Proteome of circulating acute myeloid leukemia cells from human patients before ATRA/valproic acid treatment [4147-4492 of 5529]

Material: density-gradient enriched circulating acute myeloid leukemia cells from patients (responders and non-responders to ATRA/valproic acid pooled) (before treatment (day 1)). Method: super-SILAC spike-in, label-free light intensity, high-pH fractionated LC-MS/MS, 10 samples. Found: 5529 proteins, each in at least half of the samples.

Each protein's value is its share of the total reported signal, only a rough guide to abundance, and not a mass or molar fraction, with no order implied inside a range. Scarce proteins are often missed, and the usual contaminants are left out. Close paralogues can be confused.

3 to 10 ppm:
AAR2 (Protein AAR2 homolog) [Q9Y312]; ABCC1 (Multidrug resistance-associated protein 1) [P33527]; ABHD17A (Alpha/beta hydrolase domain-containing protein 17A) [Q96GS6]; ABRAXAS2 (BRISC complex subunit Abraxas 2) [Q15018]; ACP6 (Lysophosphatidic acid phosphatase type 6) [Q9NPH0]; ADAM8 (Disintegrin and metalloproteinase domain-containing protein 8) [P78325]; AFDN (Afadin) [P55196]; AFG2A (ATPase family gene 2 protein homolog A) [Q8NB90]; AKAP11 (A-kinase anchor protein 11) [Q9UKA4]; ALG11 (GDP-Man:Man(3)GlcNAc(2)-PP-Dol alpha-1,2-mannosyltransferase) [Q2TAA5]; ANAPC4 (Anaphase-promoting complex subunit 4) [Q9UJX5]; ANKRD22 (Ankyrin repeat domain-containing protein 22) [Q5VYY1]; ANO10 (Anoctamin-10) [Q9NW15]; APC (Adenomatous polyposis coli protein) [P25054]; APOL2 (Apolipoprotein L2) [Q9BQE5]; ARHGAP31 (Rho GTPase-activating protein 31) [Q2M1Z3]; ARIH1 (E3 ubiquitin-protein ligase ARIH1) [Q9Y4X5]; ARMC6 (Armadillo repeat-containing protein 6) [Q6NXE6]; ASF1B (Histone chaperone ASF1B) [Q9NVP2]; ATE1 (Arginyl-tRNA--protein transferase 1) [O95260].
ATG4B (Cysteine protease ATG4B) [Q9Y4P1]; ATP11A (Phospholipid-transporting ATPase IH) [P98196]; ATXN3 (Ataxin-3) [P54252]; BAG4 (BAG family molecular chaperone regulator 4) [O95429]; BCL7A (B-cell CLL/lymphoma 7 protein family member A) [Q4VC05]; BECN1 (Beclin-1) [Q14457]; BRD1 (Bromodomain-containing protein 1) [O95696]; C1orf174 (UPF0688 protein C1orf174) [Q8IYL3]; CAAP1 (Caspase activity and apoptosis inhibitor 1) [Q9H8G2]; CAMLG (Guided entry of tail-anchored proteins factor CAMLG) [P49069]; CC2D1A (Coiled-coil and C2 domain-containing protein 1A) [Q6P1N0]; CCDC137 (Coiled-coil domain-containing protein 137) [Q6PK04]; CCDC90B (Coiled-coil domain-containing protein 90B, mitochondrial) [Q9GZT6]; CCNY (Cyclin-Y) [Q8ND76]; CD84 (SLAM family member 5) [Q9UIB8]; CDC16 (Cell division cycle protein 16 homolog) [Q13042]; CDC20 (Cell division cycle protein 20 homolog) [Q12834]; CDC42SE1 (CDC42 small effector protein 1) [Q9NRR8]; CDK7 (Cyclin-dependent kinase 7) [P50613]; CEP170 (Centrosomal protein of 170 kDa) [Q5SW79].
CEP250 (Centrosome-associated protein CEP250) [Q9BV73]; CERS6 (Ceramide synthase 6) [Q6ZMG9]; CHCHD5 (Coiled-coil-helix-coiled-coil-helix domain-containing protein 5) [Q9BSY4]; CHCHD7 (Coiled-coil-helix-coiled-coil-helix domain-containing protein 7) [Q9BUK0]; CHEK2 (Serine/threonine-protein kinase Chk2) [O96017]; CIAO2A (Cytosolic iron-sulfur assembly component 2A) [Q9H5X1]; CNOT10 (CCR4-NOT transcription complex subunit 10) [Q9H9A5]; CNTN1 (Contactin-1) [Q12860]; CNTRL (Centriolin) [Q7Z7A1]; COMTD1 (Catechol O-methyltransferase domain-containing protein 1) [Q86VU5]; COQ7 (NADPH-dependent 3-demethoxyubiquinone 3-hydroxylase, mitochondrial) [Q99807]; COQ8B (Atypical kinase COQ8B, mitochondrial) [Q96D53]; CPNE8 (Copine-8) [Q86YQ8]; CSNK1G2 (Casein kinase I isoform gamma-2) [P78368]; CTDSP1 (Carboxy-terminal domain RNA polymerase II polypeptide A small phosphatase 1) [Q9GZU7]; CXXC1 (CXXC-type zinc finger protein 1) [Q9P0U4]; CYBRD1 (Plasma membrane ascorbate-dependent reductase CYBRD1) [Q53TN4]; DCP1A (mRNA-decapping enzyme 1A) [Q9NPI6]; DENND4A (C-myc promoter-binding protein) [Q7Z401]; DERPC (Decreased expression in renal and prostate cancer protein) [P0CG12].
DHCR24 (Delta(24)-sterol reductase) [Q15392]; DHRS9 (Dehydrogenase/reductase SDR family member 9) [Q9BPW9]; DHX33 (ATP-dependent RNA helicase DHX33) [Q9H6R0]; DIAPH2 (Protein diaphanous homolog 2) [O60879]; DNAAF5 (Dynein axonemal assembly factor 5) [Q86Y56]; DNAJB12 (DnaJ homolog subfamily B member 12) [Q9NXW2]; DNAJC1 (DnaJ homolog subfamily C member 1) [Q96KC8]; DPAGT1 (UDP-N-acetylglucosamine--dolichyl-phosphate N-acetylglucosaminephosphotransferase) [Q9H3H5]; DRG2 (Developmentally-regulated GTP-binding protein 2) [P55039]; DUSP23 (Dual specificity protein phosphatase 23) [Q9BVJ7]; EIF4E3 (Eukaryotic translation initiation factor 4E type 3) [Q8N5X7]; EIF4EBP1 (Eukaryotic translation initiation factor 4E-binding protein 1) [Q13541]; ELMOD2 (ELMO domain-containing protein 2) [Q8IZ81]; EMC10 (ER membrane protein complex subunit 10) [Q5UCC4]; EMC6 (ER membrane protein complex subunit 6) [Q9BV81]; EPDR1 (Mammalian ependymin-related protein 1) [Q9UM22]; ERG28 (Ergosterol biosynthetic protein 28 homolog) [Q9UKR5]; EVI2B (Protein EVI2B) [P34910]; EXOC5 (Exocyst complex component 5) [O00471]; EXOC8 (Exocyst complex component 8) [Q8IYI6].
F8A1 (40-kDa huntingtin-associated protein) [P23610]; FAM193A (Protein FAM193A) [P78312]; FARS2 (Phenylalanine--tRNA ligase, mitochondrial) [O95363]; FASTKD2 (FAST kinase domain-containing protein 2, mitochondrial) [Q9NYY8]; FBXO22 (F-box only protein 22) [Q8NEZ5]; FCHO2 (F-BAR domain only protein 2) [Q0JRZ9]; FNBP4 (Formin-binding protein 4) [Q8N3X1]; FNTB (Protein farnesyltransferase subunit beta) [P49356]; FRY (Protein furry homolog) [Q5TBA9]; FYTTD1 (UAP56-interacting factor) [Q96QD9]; GABARAPL2 (Gamma-aminobutyric acid receptor-associated protein-like 2) [P60520]; GALE (UDP-glucose 4-epimerase) [Q14376]; GALT (Galactose-1-phosphate uridylyltransferase) [P07902]; GAMT (Guanidinoacetate N-methyltransferase) [Q14353]; GATB (Glutamyl-tRNA(Gln) amidotransferase subunit B, mitochondrial) [O75879]; GATC (Glutamyl-tRNA(Gln) amidotransferase subunit C, mitochondrial) [O43716]; GEMIN7 (Gem-associated protein 7) [Q9H840]; GGT1/GGT2P/GGT3P (Glutathione hydrolase 1 proenzyme) [P19440]; GK2 (Glycerol kinase 2) [Q14410]; GLUL (Glutamine synthetase) [P15104].
GMEB1 (Glucocorticoid modulatory element-binding protein 1) [Q9Y692]; GNL1 (Guanine nucleotide-binding protein-like 1) [P36915]; GOLGA5 (Golgin subfamily A member 5) [Q8TBA6]; GOLM2 (Protein GOLM2) [Q6P4E1]; GPAA1 (GPI-anchor transamidase component GPAA1) [O43292]; GPAT4 (Glycerol-3-phosphate acyltransferase 4) [Q86UL3]; GPATCH4 (G patch domain-containing protein 4) [Q5T3I0]; GSTM3 (Glutathione S-transferase Mu 3) [P21266]; GTF2H2C/GTF2H2 (General transcription factor IIH subunit 2-like protein) [Q6P1K8]; GTF2H3 (General transcription factor IIH subunit 3) [Q13889]; GTPBP3 (5-taurinomethyluridine-[tRNA] synthase subunit GTPB3, mitochondrial) [Q969Y2]; HACD2 (Very-long-chain (3R)-3-hydroxyacyl-CoA dehydratase 2) [Q6Y1H2]; HERC1 (Probable E3 ubiquitin-protein ligase HERC1) [Q15751]; HIKESHI (Protein Hikeshi) [Q53FT3]; HLA-F (HLA class I histocompatibility antigen, alpha chain F) [P30511]; HMG20B (SWI/SNF-related matrix-associated actin-dependent regulator of chromatin subfamily E member 1-related) [Q9P0W2]; HPX (Hemopexin) [P02790]; HSCB (Iron-sulfur cluster co-chaperone protein HscB) [Q8IWL3]; HSD17B7 (3-keto-steroid reductase/17-beta-hydroxysteroid dehydrogenase 7) [P56937]; HSPA13 (Heat shock 70 kDa protein 13) [P48723].
HSPA4L (Heat shock 70 kDa protein 4L) [O95757]; IRF2 (Interferon regulatory factor 2) [P14316]; IRF3 (Interferon regulatory factor 3) [Q14653]; ISG15 (Ubiquitin-like protein ISG15) [P05161]; JADE2 (E3 ubiquitin-protein ligase Jade-2) [Q9NQC1]; JUP (Junction plakoglobin) [P14923]; KANSL3 (KAT8 regulatory NSL complex subunit 3) [Q9P2N6]; KAT5 (Histone acetyltransferase KAT5) [Q92993]; KAT8 (Histone acetyltransferase KAT8) [Q9H7Z6]; KCMF1 (E3 ubiquitin-protein ligase KCMF1) [Q9P0J7]; KDM4B (Lysine-specific demethylase 4B) [O94953]; KEAP1 (Kelch-like ECH-associated protein 1) [Q14145]; KIF4A (Chromosome-associated kinesin KIF4A) [O95239]; KIFBP (KIF-binding protein) [Q96EK5]; KRAS (GTPase KRas) [P01116]; KXD1 (KxDL motif-containing protein 1) [Q9BQD3]; LAT2 (Linker for activation of T-cells family member 2) [Q9GZY6]; LCLAT1 (Lysocardiolipin acyltransferase 1) [Q6UWP7]; LENG8 (Leukocyte receptor cluster member 8) [Q96PV6]; LGALS12 (Galectin-12) [Q96DT0].
LGALS8 (Galectin-8) [O00214]; LILRA6 (Leukocyte immunoglobulin-like receptor subfamily A member 6) [Q6PI73]; LIMD1 (LIM domain-containing protein 1) [Q9UGP4]; LMAN2L (VIP36-like protein) [Q9H0V9]; LSG1 (Large subunit GTPase 1 homolog) [Q9H089]; LSM12 (Protein LSM12) [Q3MHD2]; MAP1A (Microtubule-associated protein 1A) [P78559]; MAP3K20 (Mitogen-activated protein kinase kinase kinase 20) [Q9NYL2]; MAP4K4 (Mitogen-activated protein kinase kinase kinase kinase 4) [O95819]; MAP7D1 (MAP7 domain-containing protein 1) [Q3KQU3]; MARK2 (Serine/threonine-protein kinase MARK2) [Q7KZI7]; MARS2 (Methionine--tRNA ligase, mitochondrial) [Q96GW9]; MBP (Myelin basic protein) [P02686]; MCEE (Methylmalonyl-CoA epimerase, mitochondrial) [Q96PE7]; MED22 (Mediator of RNA polymerase II transcription subunit 22) [Q15528]; MED30 (Mediator of RNA polymerase II transcription subunit 30) [Q96HR3]; MED8 (Mediator of RNA polymerase II transcription subunit 8) [Q96G25]; MEST (Mesoderm-specific transcript homolog protein) [Q5EB52]; METTL14 (N(6)-adenosine-methyltransferase non-catalytic subunit METTL14) [Q9HCE5]; METTL16 (RNA N(6)-adenosine-methyltransferase METTL16) [Q86W50].
METTL3 (N(6)-adenosine-methyltransferase catalytic subunit METTL3) [Q86U44]; MFN1 (Mitofusin-1) [Q8IWA4]; MGME1 (Mitochondrial genome maintenance exonuclease 1) [Q9BQP7]; MIPEP (Mitochondrial intermediate peptidase) [Q99797]; MMAA (Methylmalonic aciduria type A protein, mitochondrial) [Q8IVH4]; MPHOSPH6 (M-phase phosphoprotein 6) [Q99547]; MRPL27 (Large ribosomal subunit protein bL27m) [Q9P0M9]; MRPL32 (Large ribosomal subunit protein bL32m) [Q9BYC8]; MRPL42 (Large ribosomal subunit protein mL42) [Q9Y6G3]; MRPS11 (Small ribosomal subunit protein uS11m) [P82912]; MRPS15 (Small ribosomal subunit protein uS15m) [P82914]; MRPS21 (Small ribosomal subunit protein bS21m) [P82921]; MT1X/MT1G/MT2A/… (Metallothionein-1X) [P80297]; MTIF3 (Translation initiation factor IF-3, mitochondrial) [Q9H2K0]; NAA25 (N-alpha-acetyltransferase 25, NatB auxiliary subunit) [Q14CX7]; NAF1 (H/ACA ribonucleoprotein complex non-core subunit NAF1) [Q96HR8]; NAIP (Baculoviral IAP repeat-containing protein 1) [Q13075]; NCAPD3 (Condensin-2 complex subunit D3) [P42695]; NDUFS6 (NADH dehydrogenase [ubiquinone] iron-sulfur protein 6, mitochondrial) [O75380]; NFKBIE (NF-kappa-B inhibitor epsilon) [O00221].
NISCH (Nischarin) [Q9Y2I1]; NKAP (NF-kappa-B-activating protein) [Q8N5F7]; NPEPL1 (Probable aminopeptidase NPEPL1) [Q8NDH3]; NRDE2 (Nuclear exosome regulator NRDE2) [Q9H7Z3]; NSMCE1 (Non-structural maintenance of chromosomes element 1 homolog) [Q8WV22]; NSUN4 (5-cytosine rRNA methyltransferase NSUN4) [Q96CB9]; NTMT1 (N-terminal Xaa-Pro-Lys N-methyltransferase 1) [Q9BV86]; NUDT16 (U8 snoRNA-decapping enzyme) [Q96DE0]; NUP42 (Nucleoporin NUP42) [O15504]; OCIAD2 (OCIA domain-containing protein 2) [Q56VL3]; ODF2 (Outer dense fiber protein 2) [Q5BJF6]; OPLAH (5-oxoprolinase) [O14841]; OSBPL9 (Oxysterol-binding protein-related protein 9) [Q96SU4]; OTUD4 (OTU domain-containing protein 4) [Q01804]; OXR1 (Oxidation resistance protein 1) [Q8N573]; P2RX4 (P2X purinoceptor 4) [Q99571]; PAIP2 (Polyadenylate-binding protein-interacting protein 2) [Q9BPZ3]; PAK1 (Serine/threonine-protein kinase PAK 1) [Q13153]; PATL1 (Protein PAT1 homolog 1) [Q86TB9]; PCBD1 (Pterin-4-alpha-carbinolamine dehydratase) [P61457].
PDF (Peptide deformylase, mitochondrial) [Q9HBH1]; PDLIM5 (PDZ and LIM domain protein 5) [Q96HC4]; PDZD8 (PDZ domain-containing protein 8) [Q8NEN9]; PEX19 (Peroxisomal biogenesis factor 19) [P40855]; PFKFB2 (6-phosphofructo-2-kinase/fructose-2,6-bisphosphatase 2) [O60825]; PGGT1B (Geranylgeranyl transferase type-1 subunit beta) [P53609]; PHC3 (Polyhomeotic-like protein 3) [Q8NDX5]; PHF12 (PHD finger protein 12) [Q96QT6]; PHF23 (PHD finger protein 23) [Q9BUL5]; PHLPP1 (PH domain leucine-rich repeat-containing protein phosphatase 1) [O60346]; PHRF1 (PHD and RING finger domain-containing protein 1) [Q9P1Y6]; PIK3CG (Phosphatidylinositol 4,5-bisphosphate 3-kinase catalytic subunit gamma isoform) [P48736]; PITPNM1 (Membrane-associated phosphatidylinositol transfer protein 1) [O00562]; PLGRKT (Plasminogen receptor (KT)) [Q9HBL7]; PNISR (Arginine/serine-rich protein PNISR) [Q8TF01]; POLE (DNA polymerase epsilon catalytic subunit A) [Q07864]; POLR2F (DNA-directed RNA polymerases I, II, and III subunit RPABC2) [P61218]; POLR3C (DNA-directed RNA polymerase III subunit RPC3) [Q9BUI4]; POLR3E (DNA-directed RNA polymerase III subunit RPC5) [Q9NVU0]; POM121C (Nuclear envelope pore membrane protein POM 121C) [A8CG34].
PPFIA1 (Liprin-alpha-1) [Q13136]; PPP1R11 (E3 ubiquitin-protein ligase PPP1R11) [O60927]; PPP2R1B (Serine/threonine-protein phosphatase 2A 65 kDa regulatory subunit A beta isoform) [P30154]; PRIM2 (DNA primase large subunit) [P49643]; PSPH (Phosphoserine phosphatase) [P78330]; PTGR3 (Prostaglandin reductase 3) [Q8N4Q0]; PTP4A2 (Protein tyrosine phosphatase type IVA 2) [Q12974]; PTPRCAP (Protein tyrosine phosphatase receptor type C-associated protein) [Q14761]; PUM1 (Pumilio homolog 1) [Q14671]; PXN (Paxillin) [P49023]; QRSL1 (Glutamyl-tRNA(Gln) amidotransferase subunit A, mitochondrial) [Q9H0R6]; RAB43 (Ras-related protein Rab-43) [Q86YS6]; RABGGTA (Geranylgeranyl transferase type-2 subunit alpha) [Q92696]; RABGGTB (Geranylgeranyl transferase type-2 subunit beta) [P53611]; RALGAPB (Ral GTPase-activating protein subunit beta) [Q86X10]; RANBP9 (Ran-binding protein 9) [Q96S59]; RBM45 (RNA-binding protein 45) [Q8IUH3]; RBMXL1 (RNA binding motif protein, X-linked-like-1) [Q96E39]; RCE1 (CAAX prenyl protease 2) [Q9Y256]; RCOR3 (REST corepressor 3) [Q9P2K3].
REEP4 (Receptor expression-enhancing protein 4) [Q9H6H4]; RETN (Resistin) [Q9HD89]; RETSAT (All-trans-retinol 13,14-reductase) [Q6NUM9]; RHBDD1 (Rhomboid-related protein 4) [Q8TEB9]; RHEB (GTP-binding protein Rheb) [Q15382]; RIGI (Antiviral innate immune response receptor RIG-I) [O95786]; RIOX2 (Ribosomal oxygenase 2) [Q8IUF8]; RNPC3 (RNA-binding region-containing protein 3) [Q96LT9]; RPL22L1 (Ribosomal protein eL22-like) [Q6P5R6]; RPS19BP1 (Active regulator of SIRT1) [Q86WX3]; RPS6KA5 (Ribosomal protein S6 kinase alpha-5) [O75582]; RTN4IP1 (NAD(P)H oxidoreductase RTN4IP1, mitochondrial) [Q8WWV3]; RXRB (Retinoic acid receptor RXR-beta) [P28702]; SAP30 (Histone deacetylase complex subunit SAP30) [O75446]; SAR1B (Small COPII coat GTPase SAR1B) [Q9Y6B6]; SCAF1 (Splicing factor, arginine/serine-rich 19) [Q9H7N4]; SCRN2 (Secernin-2) [Q96FV2]; SCYL2 (SCY1-like protein 2) [Q6P3W7]; SDF2 (Stromal cell-derived factor 2) [Q99470]; SDF4 (45 kDa calcium-binding protein) [Q9BRK5].
SEC11C (Signal peptidase complex catalytic subunit SEC11C) [Q9BY50]; SETD1A (Histone-lysine N-methyltransferase SETD1A) [O15047]; SFXN5 (Sideroflexin-5) [Q8TD22]; SHKBP1 (SH3KBP1-binding protein 1) [Q8TBC3]; SIRT2 (NAD-dependent protein deacetylase sirtuin-2) [Q8IXJ6]; SIRT5 (NAD-dependent protein deacylase sirtuin-5, mitochondrial) [Q9NXA8]; SLC12A9 (Solute carrier family 12 member 9) [Q9BXP2]; SLC25A46 (Mitochondrial outer membrane protein SLC25A46) [Q96AG3]; SLC30A9 (Proton-coupled zinc antiporter SLC30A9, mitochondrial) [Q6PML9]; SLU7 (Pre-mRNA-splicing factor SLU7) [O95391]; SNX17 (Sorting nexin-17) [Q15036]; SNX18 (Sorting nexin-18) [Q96RF0]; SPAST (Spastin) [Q9UBP0]; SPG11 (Spatacsin) [Q96JI7]; STK38 (Serine/threonine-protein kinase 38) [Q15208]; STUB1 (E3 ubiquitin-protein ligase CHIP) [Q9UNE7]; STX10 (Syntaxin-10) [O60499]; STXBP5 (Syntaxin-binding protein 5) [Q5T5C0]; SUMO3 (Small ubiquitin-related modifier 3) [P55854]; SUPT7L (STAGA complex 65 subunit gamma) [O94864].
SYNE2 (Nesprin-2) [Q8WXH0]; SZT2 (KICSTOR complex protein SZT2) [Q5T011]; TAF10 (Transcription initiation factor TFIID subunit 10) [Q12962]; TAF8 (Transcription initiation factor TFIID subunit 8) [Q7Z7C8]; TAPBPL (Tapasin-related protein) [Q9BX59]; TARBP1 (tRNA (guanosine(18)-2'-O)-methyltransferase TARBP1) [Q13395]; TARS3 (Threonine--tRNA ligase 2, cytoplasmic) [A2RTX5]; TATDN1 (Deoxyribonuclease TATDN1) [Q6P1N9]; TCEAL3 (Transcription elongation factor A protein-like 3) [Q969E4]; TDRD7 (Tudor domain-containing protein 7) [Q8NHU6]; TESC (Calcineurin B homologous protein 3) [Q96BS2]; TK2 (Thymidine kinase 2, mitochondrial) [O00142]; TMBIM6 (Bax inhibitor 1) [P55061]; TMEM14C (Transmembrane protein 14C) [Q9P0S9]; TMEM184C (Transmembrane protein 184C) [Q9NVA4]; TMEM38B (Trimeric intracellular cation channel type B) [Q9NVV0]; TMEM41A (Transmembrane protein 41A) [Q96HV5]; TMEM70 (Transmembrane protein 70, mitochondrial) [Q9BUB7]; TMF1 (TATA element modulatory factor) [P82094]; TRADD (Tumor necrosis factor receptor type 1-associated DEATH domain protein) [Q15628].
TRAPPC13 (Trafficking protein particle complex subunit 13) [A5PLN9]; TRAPPC5 (Trafficking protein particle complex subunit 5) [Q8IUR0]; TRIM38 (E3 ubiquitin-protein ligase TRIM38) [O00635]; TRIP11 (Thyroid receptor-interacting protein 11) [Q15643]; TRMT11 (tRNA (guanine(10)-N(2))-methyltransferase TRMT11) [Q7Z4G4]; TRMT5 (tRNA (guanine(37)-N(1))-methyltransferase) [Q32P41]; TSEN34 (tRNA-splicing endonuclease subunit Sen34) [Q9BSV6]; TTC19 (Tetratricopeptide repeat protein 19, mitochondrial) [Q6DKK2]; TTC9C (Tetratricopeptide repeat protein 9C) [Q8N5M4]; TTI1 (TELO2-interacting protein 1 homolog) [O43156]; TUBB4A (Tubulin beta-4A chain) [P04350]; UBAP2 (Ubiquitin-associated protein 2) [Q5T6F2]; UBE2J1 (Ubiquitin-conjugating enzyme E2 J1) [Q9Y385]; UBE3C (Ubiquitin-protein ligase E3C) [Q15386]; UNG (Uracil-DNA glycosylase) [P13051]; URI1 (Unconventional prefoldin RPB5 interactor 1) [O94763]; USF1 (Upstream stimulatory factor 1) [P22415]; USP19 (Ubiquitin carboxyl-terminal hydrolase 19) [O94966]; USP40 (Ubiquitin carboxyl-terminal hydrolase 40) [Q9NVE5]; VPS72 (Vacuolar protein sorting-associated protein 72 homolog) [Q15906].
VTI1A (Vesicle transport through interaction with t-SNAREs homolog 1A) [Q96AJ9]; WARS2 (Tryptophan--tRNA ligase, mitochondrial) [Q9UGM6]; WBP2 (WW domain-binding protein 2) [Q969T9]; WDR37 (WD repeat-containing protein 37) [Q9Y2I8]; WDR89 (WD repeat-containing protein 89) [Q96FK6]; YEATS2 (YEATS domain-containing protein 2) [Q9ULM3]; YEATS4 (YEATS domain-containing protein 4) [O95619]; YIPF4 (Protein YIPF4) [Q9BSR8]; YTHDF3 (YTH domain-containing family protein 3) [Q7Z739]; ZBTB7A (Zinc finger and BTB domain-containing protein 7A) [O95365]; ZBTB7B (Zinc finger and BTB domain-containing protein 7B) [O15156]; ZC3H3 (Zinc finger CCCH domain-containing protein 3) [Q8IXZ2]; ZDHHC3 (Palmitoyltransferase ZDHHC3) [Q9NYG2]; ZFC3H1 (Zinc finger C3H1 domain-containing protein) [O60293]; ZMAT2 (Zinc finger matrin-type protein 2) [Q96NC0]; ZMYM2 (Zinc finger MYM-type protein 2) [Q9UBW7]; ZNF143 (Zinc finger protein 143) [P52747]; ZNF24 (Zinc finger protein 24) [P17028]; ZNF280D (Zinc finger protein 280D) [Q6N043]; ZNF428 (Zinc finger protein 428) [Q96B54].
ZNF512B (Zinc finger protein 512B) [Q96KM6]; ZNF516 (Zinc finger protein 516) [Q92618]; ZNF579 (Zinc finger protein 579) [Q8NAF0]; ZNF598 (E3 ubiquitin-protein ligase ZNF598) [Q86UK7]; ZNF609 (Zinc finger protein 609) [O15014]; ZNF668 (Zinc finger protein 668) [Q96K58].